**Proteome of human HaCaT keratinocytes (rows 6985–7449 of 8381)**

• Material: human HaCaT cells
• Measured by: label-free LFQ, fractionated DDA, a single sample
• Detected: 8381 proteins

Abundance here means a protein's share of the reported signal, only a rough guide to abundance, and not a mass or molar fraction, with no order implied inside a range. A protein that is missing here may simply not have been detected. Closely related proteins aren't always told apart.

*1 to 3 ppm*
• A0A140VJM6 (Ketohexokinase)
• A0A140VJS7 (Proteasome subunit beta type-5)
• A2ML1 (Alpha-2-macroglobulin-like protein 1)
• ABCA5 (Cholesterol transporter ABCA5)
• ABHD5 (1-acylglycerol-3-phosphate O-acyltransferase ABHD5)
• ABO (Histo-blood group ABO system transferase)
• ABTB3 (Ankyrin repeat- and BTB/POZ domain-containing protein 3)
• ACAD11 (Acyl-CoA dehydrogenase family member 11)
• ACYP2 (Acylphosphatase-2)
• ADA (Adenosine deaminase)
• ADCY7 (Adenylate cyclase type 7)
• ADCY9 (Adenylate cyclase type 9)
• ADGRF1 (Adhesion G-protein coupled receptor F1)
• AEBP2 (Zinc finger protein AEBP2)
• AGA (N(4)-(beta-N-acetylglucosaminyl)-L-asparaginase)
• AGAP3 (Arf-GAP with GTPase, ANK repeat and PH domain-containing protein 3)
• AGTPBP1 (Cytosolic carboxypeptidase 1)
• ALAS1 (5-aminolevulinate synthase, non-specific, mitochondrial)
• ALKBH7 (Alpha-ketoglutarate-dependent dioxygenase alkB homolog 7, mitochondrial)
• AMMECR1 (Nuclear protein AMMECR1)
• ANGEL1 (Protein angel homolog 1)
• ANKHD1-EIF4EBP3 (ANKHD1-EIF4EBP3 readthrough)
• ANKRD26 (Ankyrin repeat domain-containing protein 26)
• ANKRD49 (Ankyrin repeat domain-containing protein 49)
• ANTKMT (Adenine nucleotide translocase lysine N-methyltransferase)
• ANTXR1 (Anthrax toxin receptor 1)
• AP5B1 (AP-5 complex subunit beta-1)
• APBA3 (Amyloid-beta A4 precursor protein-binding family A member 3)
• ARHGAP39 (Rho GTPase-activating protein 39)
• ARHGEF19 (Rho guanine nucleotide exchange factor 19)
• ARHGEF26 (Rho guanine nucleotide exchange factor 26)
• ARRB1 (Beta-arrestin-1)
• ATF2 (Cyclic AMP-dependent transcription factor ATF-2)
• ATP9A (Probable phospholipid-transporting ATPase IIA)
• B3GALNT2 (UDP-GalNAc:beta-1,3-N-acetylgalactosaminyltransferase 2)
• B4DUI8 (cDNA FLJ52761, highly similar to Actin, aortic smooth muscle)
• B7ZAI3 (cDNA, FLJ79197, highly similar to Origin recognition complex subunit 3)
• BACH1 (Transcription regulator protein BACH1)
• BAHD1 (Bromo adjacent homology domain-containing 1 protein)
• BANP (Protein BANP)
• BAZ2B (Bromodomain adjacent to zinc finger domain protein 2B)
• BCL2L11 (Bcl-2-like protein 11)
• BDP1 (Transcription factor TFIIIB component B'' homolog)
• BLTP1 (Bridge-like lipid transfer protein family member 1)
• BLZF1 (Golgin-45)
• BORCS8 (BLOC-1-related complex subunit 8)
• BRAF (Serine/threonine-protein kinase B-raf)
• BRMS1L (Breast cancer metastasis-suppressor 1-like protein)
• BRPF1 (Peregrin)
• BRWD3 (Bromodomain and WD repeat-containing protein 3)
• BTBD1 (BTB/POZ domain-containing protein 1)
• C15orf39 (Uncharacterized protein C15orf39)
• C1GALT1C1 (C1GALT1-specific chaperone 1)
• C2CD2L (Phospholipid transfer protein C2CD2L)
• C2CD3 (C2 domain-containing protein 3)
• CACNB3 (Voltage-dependent L-type calcium channel subunit beta-3)
• CAMK4 (Calcium/calmodulin-dependent protein kinase type IV)
• CASC5 (CASC5 protein)
• CASP9 (Caspase-9)
• CBLB (E3 ubiquitin-protein ligase CBL-B)
• CC2D2A (Coiled-coil and C2 domain-containing protein 2A)
• CCDC102A (Coiled-coil domain-containing protein 102A)
• CCDC120 (Coiled-coil domain-containing protein 120)
• CCDC71L (Coiled-coil domain-containing protein 71L)
• CCDC88C (Protein Daple)
• CD320 (CD320 antigen)
• CD55 (Complement decay-accelerating factor)
• CD68 (Macrosialin)
• CD99 (CD99 antigen)
• CDC42SE2 (CDC42 small effector protein 2)
• CDCA4 (Cell division cycle-associated protein 4)
• CDKN3 (Cyclin-dependent kinase inhibitor 3)
• CENPC (Centromere protein C)
• CENPP (Centromere protein P)
• CEP135 (Centrosomal protein of 135 kDa)
• CEP162 (Centrosomal protein of 162 kDa)
• CEP44 (Centrosomal protein of 44 kDa)
• CHCHD7 (Coiled-coil-helix-coiled-coil-helix domain-containing protein 7)
• CHD6 (Chromodomain-helicase-DNA-binding protein 6)
• CHD7 (Chromodomain-helicase-DNA-binding protein 7)
• CHFR (E3 ubiquitin-protein ligase CHFR)
• CISD3 (CDGSH iron-sulfur domain-containing protein 3, mitochondrial)
• CLCN2 (Chloride channel protein 2)
• CLK1 (Dual specificity protein kinase CLK1)
• CLTCL1 (Clathrin heavy chain 2)
• CMPK2 (UMP-CMP kinase 2, mitochondrial)
• CMTM4 (CKLF-like MARVEL transmembrane domain-containing protein 4)
• CMTM6 (CKLF-like MARVEL transmembrane domain-containing protein 6)
• CNST (Consortin)
• COL18A1 (Collagen alpha-1(XVIII) chain)
• COL9A3 (Collagen alpha-3(IX) chain)
• COMMD6 (COMM domain-containing protein 6)
• COP1 (E3 ubiquitin-protein ligase COP1)
• COQ2 (4-hydroxybenzoate polyprenyltransferase, mitochondrial)
• COQ8B (Atypical kinase COQ8B, mitochondrial)
• COX18 (Cytochrome c oxidase assembly protein COX18, mitochondrial)
• CSNK1G1 (Casein kinase I isoform gamma-1)
• CTBS (Di-N-acetylchitobiase)
• CTDSPL (CTD small phosphatase-like protein)
• CTSS (Cathepsin S)
• CUL9 (Cullin-9)
• CYB561 (Transmembrane ascorbate-dependent reductase CYB561)
• CYB5D2 (Neuferricin)
• CYP1B1 (Cytochrome P450 1B1)
• CYTH1 (Cytohesin-1)
• DAPK2 (Death-associated protein kinase 2)
• DAPP1 (Dual adapter for phosphotyrosine and 3-phosphotyrosine and 3-phosphoinositide)
• DCAF4 (DDB1- and CUL4-associated factor 4)
• DENND4B (DENN domain-containing protein 4B)
• DESI2 (Deubiquitinase DESI2)
• DFFB (DNA fragmentation factor subunit beta)
• DGUOK (Deoxyguanosine kinase, mitochondrial)
• DHRS9 (Dehydrogenase/reductase SDR family member 9)
• DHRSX (Polyprenol dehydrogenase)
• DNAH5 (Dynein axonemal heavy chain 5)
• DNAJB14 (DnaJ homolog subfamily B member 14)
• DNAJC30 (DnaJ homolog subfamily C member 30, mitochondrial)
• DOT1L (Histone-lysine N-methyltransferase, H3 lysine-79 specific)
• DPH7 (Diphthine methyltransferase)
• DPY19L4 (Probable C-mannosyltransferase DPY19L4)
• DRAM2 (DNA damage-regulated autophagy modulator protein 2)
• DSG1 (Desmoglein-1)
• DSTYK (Dual serine/threonine and tyrosine protein kinase)
• DTD2 (D-aminoacyl-tRNA deacylase 2)
• DTWD1 (tRNA-uridine aminocarboxypropyltransferase 1)
• DXO (Decapping and exoribonuclease protein)
• DYNC1I1 (Cytoplasmic dynein 1 intermediate chain 1)
• DYNC2LI1 (Cytoplasmic dynein 2 light intermediate chain 1)
• E4F1 (Transcription factor E4F1)
• E7EVH7 (Kinesin light chain)
• EAF1 (ELL-associated factor 1)
• EAF2 (ELL-associated factor 2)
• EEF2KMT/FAM86B1/FAM86B2 (Protein-lysine N-methyltransferase EEF2KMT)
• EEPD1 (Endonuclease/exonuclease/phosphatase family domain-containing protein 1)
• EFCAB14 (EF-hand calcium-binding domain-containing protein 14)
• ENGASE (Cytosolic endo-beta-N-acetylglucosaminidase)
• EPB41L4B (Band 4.1-like protein 4B)
• EXO1 (Exonuclease 1)
• FABP3 (Fatty acid-binding protein, heart)
• FAM193A (Protein FAM193A)
• FAM20C (Extracellular serine/threonine protein kinase FAM20C)
• FAM32A (Protein FAM32A)
• FAM76B (Protein FAM76B)
• FAM83A (Protein FAM83A)
• FAM8A1 (Protein FAM8A1)
• FANCB (Fanconi anemia group B protein)
• FBH1 (F-box DNA helicase 1)
• FBLN1 (Fibulin-1)
• FBXL4 (F-box/LRR-repeat protein 4)
• FBXO45 (F-box/SPRY domain-containing protein 1)
• FBXO6 (F-box only protein 6)
• FBXO9 (F-box only protein 9)
• FBXW4 (F-box/WD repeat-containing protein 4)
• FEZ2 (Fasciculation and elongation protein zeta-2)
• FGD6 (FYVE, RhoGEF and PH domain-containing protein 6)
• FKBPL (FK506-binding protein-like)
• FOXJ3 (Forkhead box protein J3)
• FOXP1 (Forkhead box P1)
• FPGT (Fucose-1-phosphate guanylyltransferase)
• FRS2 (Fibroblast growth factor receptor substrate 2)
• FUNDC1 (FUN14 domain-containing protein 1)
• GALNT18 (Polypeptide N-acetylgalactosaminyltransferase 18)
• GATA3 (Trans-acting T-cell-specific transcription factor GATA-3)
• GCA (Grancalcin)
• GJA1 (Gap junction alpha-1 protein)
• GLRX2 (Glutaredoxin-2, mitochondrial)
• GPBP1 (Vasculin)
• GPR108 (Protein GPR108)
• GPR180 (Integral membrane protein GPR180)
• GRAMD2B (GRAM domain-containing protein 2B)
• GRAMD4 (GRAM domain-containing protein 4)
• H7C1Q1 (Cytosolic arginine sensor for mTORC1 subunit 1)
• HASPIN (Serine/threonine-protein kinase haspin)
• HAUS2 (HAUS augmin-like complex subunit 2)
• HLA-DQB1 (HLA class II histocompatibility antigen, DQ beta 1 chain)
• HLTF (Helicase-like transcription factor)
• HMBOX1 (Homeobox-containing protein 1)
• HOMER2 (Homer protein homolog 2)
• HSPG2 (Basement membrane-specific heparan sulfate proteoglycan core protein)
• HYCC1 (Hyccin)
• HYCC2 (Hyccin 2)
• IFNGR1 (Interferon gamma receptor 1)
• IFT140 (Intraflagellar transport protein 140 homolog)
• IMPA2 (Inositol monophosphatase 2)
• ING3 (Inhibitor of growth protein 3)
• INO80B (INO80 complex subunit B)
• IQSEC2 (IQ motif and SEC7 domain-containing protein 2)
• IRF7 (Interferon regulatory factor 7)
• ITGB8 (Integrin beta-8)
• ITPKB (Inositol-trisphosphate 3-kinase B)
• JADE2 (E3 ubiquitin-protein ligase Jade-2)
• JPH2 (Junctophilin-2)
• JUN (Transcription factor Jun)
• KANSL1 (KAT8 regulatory NSL complex subunit 1)
• KAT5 (Histone acetyltransferase KAT5)
• KBTBD7 (Kelch repeat and BTB domain-containing protein 7)
• KIF18A (Kinesin-like protein KIF18A)
• KLHDC2 (Kelch domain-containing protein 2)
• KLHDC3 (Kelch domain-containing protein 3)
• KLHL20 (Kelch-like protein 20)
• KLHL21 (Kelch-like protein 21)
• KRCC1 (Lysine-rich coiled-coil protein 1)
• KRT77 (Keratin, type II cytoskeletal 1b)
• KRT84 (Keratin, type II cuticular Hb4)
• LARP6 (La-related protein 6)
• LATS2 (Serine/threonine-protein kinase LATS2)
• LHFPL2 (LHFPL tetraspan subfamily member 2 protein)
• LIAS (Lipoyl synthase, mitochondrial)
• LIN52 (Protein lin-52 homolog)
• LMBR1 (Limb region 1 protein homolog)
• LMBRD1 (Lysosomal cobalamin transport escort protein LMBD1)
• LPGAT1 (Acyl-CoA:lysophosphatidylglycerol acyltransferase 1)
• LRP10 (Low-density lipoprotein receptor-related protein 10)
• LRP11 (Low-density lipoprotein receptor-related protein 11)
• LRP8 (Low-density lipoprotein receptor-related protein 8)
• LRRC45 (Leucine-rich repeat-containing protein 45)
• LTBP3 (Latent-transforming growth factor beta-binding protein 3)
• LTBR (Tumor necrosis factor receptor superfamily member 3)
• MAFF (Transcription factor MafF)
• MARCHF7 (E3 ubiquitin-protein ligase MARCHF7)
• MAST2 (Microtubule-associated serine/threonine-protein kinase 2)
• MATN2 (Matrilin-2)
• MBNL3 (Muscleblind-like protein 3)
• MDK (Midkine)
• METTL8 (tRNA N(3)-cytidine methyltransferase METTL8, mitochondrial)
• MFHAS1 (Malignant fibrous histiocytoma-amplified sequence 1)
• MFSD12 (Major facilitator superfamily domain-containing protein 12)
• MGAT5 (Alpha-1,6-mannosylglycoprotein 6-beta-N-acetylglucosaminyltransferase A)
• MIB2 (E3 ubiquitin-protein ligase MIB2)
• MIEF2 (Mitochondrial dynamics protein MID49)
• MIER3 (Mesoderm induction early response protein 3)
• MINDY2 (Ubiquitin carboxyl-terminal hydrolase MINDY-2)
• MKRN1 (E3 ubiquitin-protein ligase makorin-1)
• MLX (Max-like protein X)
• MMAA (Methylmalonic aciduria type A protein, mitochondrial)
• MND1 (Meiotic nuclear division protein 1 homolog)
• MPP1 (55 kDa erythrocyte membrane protein)
• MTFR1L (Mitochondrial fission regulator 1-like)
• MTNAP1 (Mitochondrial nucleoid-associated protein 1)
• MTUS1 (Microtubule-associated tumor suppressor 1)
• MYO9A (Unconventional myosin-IXa)
• N4BP3 (NEDD4-binding protein 3)
• NAAA (N-acylethanolamine-hydrolyzing acid amidase)
• NAGPA (N-acetylglucosamine-1-phosphodiester alpha-N-acetylglucosaminidase)
• NAT14 (Probable N-acetyltransferase 14)
• NCF2 (Neutrophil cytosol factor 2)
• NEK4 (Serine/threonine-protein kinase Nek4)
• NFIB (Nuclear factor 1 B-type)
• NGFR (Tumor necrosis factor receptor superfamily member 16)
• NGLY1 (Peptide-N(4)-(N-acetyl-beta-glucosaminyl)asparagine amidase)
• NHLRC3 (NHL repeat-containing protein 3)
• NIPA1 (Magnesium transporter NIPA1)
• NTAQ1 (Protein N-terminal glutamine amidohydrolase)
• NUDT6 (Nucleoside diphosphate-linked moiety X motif 6)
• NYNRIN (Protein NYNRIN)
• OGFOD3 (2-oxoglutarate and iron-dependent oxygenase domain-containing protein 3)
• OPHN1 (Oligophrenin-1)
• ORMDL1 (ORM1-like protein 1)
• PAAT (ATPase PAAT)
• PAOX (Peroxisomal N(1)-acetyl-spermine/spermidine oxidase)
• PARP16 (Protein mono-ADP-ribosyltransferase PARP16)
• PCDH1 (Protocadherin-1)
• PDE1C (Dual specificity calcium/calmodulin-dependent 3',5'-cyclic nucleotide phosphodiesterase 1C)
• PDE4D (3',5'-cyclic-AMP phosphodiesterase 4D)
• PDK1 ([Pyruvate dehydrogenase (acetyl-transferring)] kinase isozyme 1, mitochondrial)
• PEX26 (Peroxisome assembly protein 26)
• PGAP1 (GPI inositol-deacylase)
• PGAP2 (Acyltransferase PGAP2)
• PGS1 (CDP-diacylglycerol--glycerol-3-phosphate 3-phosphatidyltransferase, mitochondrial)
• PHAF1 (Phagosome assembly factor 1)
• PHF12 (PHD finger protein 12)
• PHF20L1 (PHD finger protein 20-like protein 1)
• PHLDA3 (Pleckstrin homology-like domain family A member 3)
• PHYKPL (5-phosphohydroxy-L-lysine phospho-lyase)
• PICK1 (PRKCA-binding protein)
• PIGW (Glucosaminyl-phosphatidylinositol-acyltransferase PIGW)
• PITX1 (Pituitary homeobox 1)
• PJA2 (E3 ubiquitin-protein ligase Praja-2)
• pk (Protein kinase)
• PKNOX1 (Homeobox protein PKNOX1)
• PLAUR (Urokinase plasminogen activator surface receptor)
• PLCH2 (1-phosphatidylinositol 4,5-bisphosphate phosphodiesterase eta-2)
• PLEKHO2 (Pleckstrin homology domain-containing family O member 2)
• PLPP3 (Phospholipid phosphatase 3)
• POLM (DNA-directed DNA/RNA polymerase mu)
• POLR3K (DNA-directed RNA polymerase III subunit RPC10)
• PPM1L (Protein phosphatase 1L)
• PPP1R12B (Protein phosphatase 1 regulatory subunit 12B)
• PPT2 (Lysosomal thioesterase PPT2)
• PRDM15 (PR domain zinc finger protein 15)
• PRR9 (Proline-rich protein 9)
• PRSS8 (Prostasin)
• PTHLH (Parathyroid hormone-related protein)
• PTP4A1 (Protein tyrosine phosphatase type IVA 1)
• PTPRB (Receptor-type tyrosine-protein phosphatase beta)
• PXDC1 (PX domain-containing protein 1)
• PXK (PX domain-containing protein kinase-like protein)
• Q9NRL6 (dual-specificity kinase)
• QSOX1 (Sulfhydryl oxidase 1)
• R3HCC1 (R3H and coiled-coil domain-containing protein 1)
• R3HDM2 (R3H domain-containing protein 2)
• RAB20 (Ras-related protein Rab-20)
• RAB40C (Ras-related protein Rab-40C)
• RAD51C (DNA repair protein RAD51 homolog 3)
• RAPGEF1 (Rap guanine nucleotide exchange factor 1)
• RASIP1 (Ras-interacting protein 1)
• RBAK (RB-associated KRAB zinc finger protein)
• RBM23 (Probable RNA-binding protein 23)
• RERE (Arginine-glutamic acid dipeptide repeats protein)
• RFX7 (DNA-binding protein RFX7)
• RGL2 (Ral guanine nucleotide dissociation stimulator-like 2)
• RGPD5 (RANBP2-like and GRIP domain-containing protein 5/6)
• RGS20 (Regulator of G-protein signaling 20)
• RHBDL2 (Rhomboid-related protein 2)
• RHOC (Rho-related GTP-binding protein RhoC)
• RIPK3 (Receptor-interacting serine/threonine-protein kinase 3)
• RIPK4 (Receptor-interacting serine/threonine-protein kinase 4)
• RMI1 (RecQ-mediated genome instability protein 1)
• RNF11 (RING finger protein 11)
• RNF13 (E3 ubiquitin-protein ligase RNF13)
• RNF141 (RING finger protein 141)
• RNF223 (RING finger protein 223)
• RNF41 (E3 ubiquitin-protein ligase NRDP1)
• RPAIN (RPA-interacting protein)
• RUFY3 (Protein RUFY3)
• RWDD2B (RWD domain-containing protein 2B)
• SCHIP1/IQCJ-SCHIP1 (Schwannomin-interacting protein 1)
• SEC14L1 (SEC14-like protein 1)
• SEC61G (Protein transport protein Sec61 subunit gamma)
• SETD1B (Histone-lysine N-methyltransferase SETD1B)
• SGO2 (Shugoshin 2)
• SGSH (N-sulphoglucosamine sulphohydrolase)
• SH2B1 (SH2B adapter protein 1)
• SH3YL1 (SH3 domain-containing YSC84-like protein 1)
• SIAH1 (E3 ubiquitin-protein ligase SIAH1)
• SLC15A4 (Solute carrier family 15 member 4)
• SLC25A35 (Solute carrier family 25 member 35)
• SLC25A36 (Solute carrier family 25 member 36)
• SLC26A2 (Sulfate transporter)
• SLC2A6 (Solute carrier family 2, facilitated glucose transporter member 6)
• SLC37A4 (Glucose-6-phosphate exchanger SLC37A4)
• SLC39A1 (Zinc transporter ZIP1)
• SLC46A1 (Proton-coupled folate transporter)
• SLC4A11 (Solute carrier family 4 member 11)
• SLC5A3 (Sodium/myo-inositol cotransporter)
• SLC6A6 (Sodium- and chloride-dependent taurine transporter)
• SLX4 (Structure-specific endonuclease subunit SLX4)
• SMCR8 (Guanine nucleotide exchange protein SMCR8)
• SMIM7 (Small integral membrane protein 7)
• SMPDL3A (Cyclic GMP-AMP phosphodiesterase SMPDL3A)
• SMUG1 (Single-strand selective monofunctional uracil DNA glycosylase)
• SNAPC3 (snRNA-activating protein complex subunit 3)
• SNRNP48 (U11/U12 small nuclear ribonucleoprotein 48 kDa protein)
• SNX11 (Sorting nexin-11)
• SNX13 (Sorting nexin-13)
• SNX16 (Sorting nexin-16)
• SNX21 (Sorting nexin-21)
• SNX24 (Sorting nexin-24)
• SOCS2 (Suppressor of cytokine signaling 2)
• SPICE1 (Spindle and centriole-associated protein 1)
• SS18L2 (SS18-like protein 2)
• SSBP3 (Single-stranded DNA-binding protein 3)
• SSR3 (Translocon-associated protein subunit gamma)
• ST6GALNAC4 (alpha-N-acetylneuraminyl-2,3-beta-galactosyl-1,3-N-acetylgalactosaminide6-alpha-sialyltransferase)
• STARD3 (StAR-related lipid transfer protein 3)
• STIM2 (Stromal interaction molecule 2)
• STK35 (Serine/threonine-protein kinase 35)
• STMN3 (Stathmin-3)
• STRIP2 (Striatin-interacting protein 2)
• STS (Steryl-sulfatase)
• SUFU (Suppressor of fused homolog)
• SULF2 (Extracellular sulfatase Sulf-2)
• SULT2B1 (Sulfotransferase 2B1)
• SZT2 (KICSTOR complex protein SZT2)
• TAFAZZIN (Tafazzin)
• TANC2 (Protein TANC2)
• TAPT1 (Transmembrane anterior posterior transformation protein 1 homolog)
• TASP1 (Threonine aspartase 1)
• TATDN3 (Deoxyribonuclease TATDN3)
• TBC1D25 (TBC1 domain family member 25)
• TBCEL (Tubulin-specific chaperone cofactor E-like protein)
• TBCK (TBC domain-containing protein kinase-like protein)
• TCF4 (Transcription factor 4)
• TCHP (Trichoplein keratin filament-binding protein)
• TEAD3 (Transcriptional enhancer factor TEF-5)
• TEDC2 (Tubulin epsilon and delta complex protein 2)
• TENT2 (Poly(A) RNA polymerase GLD2)
• TERF1 (Telomeric repeat-binding factor 1)
• TFE3 (Transcription factor E3)
• TFPT (TCF3 fusion partner)
• THAP12 (52 kDa repressor of the inhibitor of the protein kinase)
• TICAM1 (TIR domain-containing adapter molecule 1)
• TLK1 (Serine/threonine-protein kinase tousled-like 1)
• TM7SF2 (Delta(14)-sterol reductase TM7SF2)
• TMC4 (Voltage-gated chloride channel TMC4)
• TMEM115 (Transmembrane protein 115)
• TMEM120B (Transmembrane protein 120B)
• TMEM134 (Transmembrane protein 134)
• TMEM161B (Transmembrane protein 161B)
• TMEM168 (Transmembrane protein 168)
• TMEM184C (Transmembrane protein 184C)
• TMEM59 (Transmembrane protein 59)
• TMOD2 (Tropomodulin-2)
• TNFAIP8L1 (Tumor necrosis factor alpha-induced protein 8-like protein 1)
• TNIP2 (TNFAIP3-interacting protein 2)
• TNK2 (Activated CDC42 kinase 1)
• TNKS (Poly [ADP-ribose] polymerase tankyrase-1)
• TNS1 (Tensin-1)
• TOMM40L (Mitochondrial import receptor subunit TOM40B)
• TRAM2 (Translocating chain-associated membrane protein 2)
• TRERF1 (Transcriptional-regulating factor 1)
• TRIM62 (E3 ubiquitin-protein ligase TRIM62)
• TRIM7 (E3 ubiquitin-protein ligase TRIM7)
• TSKU (Tsukushi)
• TTC9 (Tetratricopeptide repeat protein 9A)
• TUT4 (Terminal uridylyltransferase 4)
• TWNK (Twinkle mtDNA helicase)
• TYRO3 (Tyrosine-protein kinase receptor TYRO3)
• UBE2E1 (Ubiquitin-conjugating enzyme E2 E1)
• UBOX5 (RING finger protein 37)
• UBXN8 (UBX domain-containing protein 8)
• UCK1 (Uridine-cytidine kinase 1)
• UGGT2 (UDP-glucose:glycoprotein glucosyltransferase 2)
• ULBP2/RAET1G/RAET1L (UL16-binding protein 2)
• ULK3 (Serine/threonine-protein kinase ULK3)
• UPF3A (Regulator of nonsense transcripts 3A)
• UPK3BL1/UPK3BL2 (Uroplakin-3b-like protein 1)
• USP20 (Ubiquitin carboxyl-terminal hydrolase 20)
• USP30 (Ubiquitin carboxyl-terminal hydrolase 30)
• UVRAG (UV radiation resistance-associated gene protein)
• UVSSA (UV-stimulated scaffold protein A)
• VGLL4 (Transcription cofactor vestigial-like protein 4)
• VWA5B2 (von Willebrand factor A domain-containing protein 5B2)
• WASH6P (WAS protein family homolog 6)
• WASHC2C (WASH complex subunit 2C)
• WDFY2 (WD repeat and FYVE domain-containing protein 2)
• WDR25 (WD repeat-containing protein 25)
• WDR35 (WD repeat-containing protein 35)
• WFS1 (Wolframin)
• WWP1 (NEDD4-like E3 ubiquitin-protein ligase WWP1)
• YIPF2 (Protein YIPF2)
• YJU2B (Probable splicing factor YJU2B)
• ZBED6 (Zinc finger BED domain-containing protein 6)
• ZBTB24 (Zinc finger and BTB domain-containing protein 24)
• ZBTB43 (Zinc finger and BTB domain-containing protein 43)
• ZC2HC1A (Zinc finger C2HC domain-containing protein 1A)
• ZCCHC7 (Zinc finger CCHC domain-containing protein 7)
• ZDHHC17 (Palmitoyltransferase ZDHHC17)
• ZDHHC4 (Palmitoyltransferase ZDHHC4)
• ZFAND2B (AN1-type zinc finger protein 2B)
• ZFAND3 (AN1-type zinc finger protein 3)
• ZMAT5 (Zinc finger matrin-type protein 5)
• ZNF277 (Zinc finger protein 277)
• ZNF292 (Zinc finger protein 292)
• ZNF330 (Zinc finger protein 330)
• ZNF444 (Zinc finger protein 444)
• ZNF488 (Zinc finger protein 488)
• ZNF581 (Zinc finger protein 581)
• ZNF608 (Zinc finger protein 608)
• ZNF646 (Zinc finger protein 646)
• ZNF689 (Zinc finger protein 689)
• ZNF696 (Zinc finger protein 696)
• ZSCAN29 (Zinc finger and SCAN domain-containing protein 29)
• ZUBR1
• ZYG11B (Protein zyg-11 homolog B)